Rattus norvegicus Actn1 (Alpha-actinin-1) [Q9Z1P2]

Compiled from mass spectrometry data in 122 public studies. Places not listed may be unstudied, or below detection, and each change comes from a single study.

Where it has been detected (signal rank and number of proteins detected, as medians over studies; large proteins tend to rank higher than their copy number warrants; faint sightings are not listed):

- cultured neuronal cells [no. 32 of 6300 (1 study)]
- astrocytes [no. 23 of 2200 (2 studies, 17 to 29)]
- cochlea [no. 25 of 2000 (1 study)]
- atrial cardiomyocytes [no. 39 of 4400 (1 study)]
- glomerulus [no. 66 of 6200 (1 study)]
- colon [no. 40 of 1800 (1 study)]
- cardiac fibroblasts [no. 50 of 2800 (1 study)]
- spleen [no. 52 of 2600 (1 study)]
- cardiomyocyte-neuron co-culture [no. 62 of 2500 (1 study)]
- bone marrow mesenchymal stromal cells [no. 110 of 7300 (1 study)]
- biotube graft [no. 57 of 1600 (1 study)]
- muscle [no. 55 of 1400 (1 study)]
- ovary [no. 71 of 2400 (1 study)]
- NR8383 macrophages [no. 58 of 1300 (1 study)]
- medial prefrontal cortex [no. 110 of 4500 (1 study)]
- PC12 cells [no. 110 of 3600 (3 studies, 49 to 230)]
- neocortex [no. 110 of 3300 (1 study)]
- lung [no. 140 of 5100 (3 studies, 66 to 370)]
- gastrocnemius muscle [no. 47 of 400 (1 study)]
- neurointermediate lobe of pituitary [no. 230 of 7400 (2 studies, 220 to 240)]
- ependymal cells [no. 93 of 1100 (1 study)]
- prostate [no. 190 of 3900 (1 study)]
- thymus [no. 190 of 3800 (1 study)]
- cardiomyocytes [no. 180 of 3000 (3 studies, 30 to 240)]
- medial amygdala [no. 250 of 4500 (1 study)]
- skeletal muscle [no. 190 of 2600 (2 studies, 130 to 250)]
- heart ventricle [no. 190 of 2100 (1 study)]
- hippocampus [no. 270 of 4200 (10 studies, middle half 180 to 320)]
- C6 cells [no. 140 of 1100 (2 studies, 120 to 160)]
- INS-1 cells [no. 330 of 5000 (1 study)]
- kidney tubules [no. 370 of 5900 (1 study)]
- visual cortex [no. 220 of 1900 (1 study)]
- NR8383 cells [no. 310 of 3700 (2 studies, 50 to 570)]
- nucleus accumbens [no. 410 of 5900 (2 studies, 180 to 640)]
- primitive heart tube [no. 460 of 7100 (1 study)]
- frontal cortex [no. 420 of 5800 (2 studies, 160 to 680)]
- lateral septum [no. 350 of 3800 (1 study)]
- cerebral cortex [no. 360 of 3900 (1 study)]
- heart primordium [no. 500 of 7200 (1 study)]
- submandibular gland [no. 430 of 4700 (1 study)]
- trigeminal ganglion [no. 490 of 4800 (1 study)]
- INS-1E cells [no. 570 of 6300 (2 studies, 400 to 750)]
- skin [no. 210 of 780 (1 study)]
- R28 cells [no. 510 of 4200 (1 study)]
- periodontal ligament [no. 110 of 190 (1 study)]
- heart [no. 380 of 2100 (14 studies, middle half 250 to 560)]
- INS-1 832/13 cells [no. 520 of 3200 (1 study)]
- brain [no. 510 of 3000 (8 studies, middle half 360 to 740)]
- blood [no. 340 of 1400 (1 study)]
- bronchoalveolar lavage fluid [no. 340 of 1100 (1 study)]
- right ventricle [no. 600 of 3200 (2 studies, 120 to 1100)]
- left atrium [no. 830 of 5600 (1 study)]
- tibialis anterior muscle [no. 280 of 640 (1 study)]
- right atrium [no. 880 of 5700 (1 study)]
- kidney [no. 680 of 2900 (5 studies, 240 to 1100)]
- RCS cells [no. 770 of 3400 (1 study)]
- testis [no. 740 of 3000 (4 studies, 480 to 1700)]
- liver microtissues [no. 400 of 880 (1 study)]
- liver [no. 840 of 3300 (13 studies, middle half 670 to 1100)]
- spinal cord [no. 1300 of 6200 (3 studies, 1100 to 2400)]
- cortical neurons [no. 1200 of 4700 (1 study)]
- heart left ventricle [no. 1000 of 3300 (5 studies, 470 to 1200)]
- left ventricle [no. 1700 of 5400 (1 study)]
- primary hepatocytes [no. 1100 of 2200 (1 study)]
- oligodendrocyte precursor cells [no. 1500 of 3400 (1 study)]
- spinal dorsal horn [no. 1200 of 1700 (1 study)]
- cerebellar white matter [no. 2400 of 4900 (1 study)]
- cerebellum molecular layer [no. 2500 of 5100 (1 study)]

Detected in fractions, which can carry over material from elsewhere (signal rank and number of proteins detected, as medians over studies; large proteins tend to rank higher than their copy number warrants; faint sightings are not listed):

- cultured neuronal cells, culture medium [no. 16 of 2900 (1 study)]
- PC12 cells, culture medium [no. 15 of 1600 (2 studies, 14 to 16)]
- neonatal ventricular myocytes, culture medium [no. 11 of 620 (1 study)]
- forebrain, postsynaptic density lattice [no. 16 of 360 (1 study)]
- cardiomyocytes, membranes and myofilaments [no. 39 of 1500 (1 study)]
- prefrontal cortex, cytosol [no. 36 of 1200 (2 studies)]
- INS-1E cells, nucleus [no. 110 of 9300 (1 study)]
- prefrontal cortex, synaptosomes [no. 62 of 1800 (1 study)]
- L6 myoblasts, membranes [no. 130 of 6200 (1 study)]
- spleen, extracellular matrix extract [no. 49 of 480 (1 study)]
- prefrontal cortex, non-synaptic mitochondria [no. 82 of 960 (1 study)]
- frontal cortex, synaptosomes [no. 230 of 6700 (1 study)]
- NR8383 macrophages, culture medium [no. 81 of 540 (1 study)]
- NR8383 cells, culture medium [no. 78 of 450 (1 study)]
- C6 cells, culture medium [no. 93 of 630 (1 study)]
- striatum, membranes [no. 190 of 2400 (1 study)]
- hippocampus, synaptoneurosomes [no. 250 of 3800 (1 study)]
- cultured neurons, membranes [no. 460 of 2300 (1 study)]
- hippocampus, synaptosomes [no. 510 of 2100 (1 study)]
- INS-1E cells, cytoplasm [no. 920 of 6800 (1 study)]

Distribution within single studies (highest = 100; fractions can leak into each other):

- left atrium 100, right atrium 92, right ventricle 82, left ventricle 37
- spleen 100, skeletal muscle 90, lung 51, brain 46, down to testis 10
- lung 100, kidney 45, skeletal muscle 33, testis 15
- fractions of INS-1E cells: nucleus 100, whole 8, cytoplasm 8, membranes 1

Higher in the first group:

- right brain hemisphere of postnatal day 7 Wistar rat pups; hypoxia-ischemia with placebo vs sham surgery: 1.8× (n=12)
- heart tissue of rats; myocardial infarction vs sham operation, 15 days after operation: 3.1× (n=3)
- neonatal rat ventricular myocytes in culture; Tbx18 transduction vs GFP transduction: 1.8× (n=5)
- rat PC12 cells (total cell lysate); ATG5 knockout vs wild type: 2.4× (n=3)
- rat RCS chondrosarcoma cells; Torin1 vs untreated, Tex264 knockout: 1.5× (n=4)

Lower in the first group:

- liver microsomal fraction of adult male Wistar rats; morphine (10 mg/kg daily, 10 days) vs saline control: 1.7× (n=3)

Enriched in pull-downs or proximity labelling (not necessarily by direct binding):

- streptavidin pull-downs of biotinylated proteins from neonatal rat ventricular cardiomyocytes expressing BioID2; Cypher-BioID2 pull-down vs BioID2 alone: 27× (n=3)

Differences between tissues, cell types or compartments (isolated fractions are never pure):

- Rattus norvegicus; C6 glioma cells vs astrocytes: 5.5× lower (n=11)
- Rattus norvegicus; cardiac fibroblasts vs cardiomyocytes: 3.1× higher (n=3)
- femoral bone tissue of rats; defect callus with scaffold vs contralateral bone, diabetic rats, 21 days: 1.8× lower (n=4)
- Rattus norvegicus INS-1E cells; membrane fraction vs total lysate: 7.7× lower (n=3)
- Rattus norvegicus INS-1E cells; nucleus vs total lysate: 12× higher (n=3)
- Rattus norvegicus; tubules vs glomeruli, after ex vivo perifusion: 4.4× lower (n=3)
- heart tissue of rats; left atrium vs left ventricle: 2.7× higher (n=3)
- Rattus norvegicus; liver vs brain: 3.5× lower (n=8, technical repeats)
- Rattus norvegicus; lung vs kidney: 2.1× higher (n=4)
- Rattus norvegicus; skeletal muscle vs liver, both fresh frozen: 88× higher (n=4)
- Rattus norvegicus; skeletal muscle vs heart: 7.1× higher (n=8, technical repeats)
- Rattus norvegicus; testis vs kidney: 2.9× lower (n=4)